LOC100791603 (Cell division cycle protein 48 homolog) in Glycine max

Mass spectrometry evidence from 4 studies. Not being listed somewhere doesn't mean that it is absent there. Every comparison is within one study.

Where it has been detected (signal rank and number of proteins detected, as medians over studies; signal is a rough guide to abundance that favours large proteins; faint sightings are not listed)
  root | no. 41 of 5500 (1 study)
  radicle | no. 55 of 3100 (1 study)
  leaf | no. 880 of 4500 (2 studies, 110 to 1600)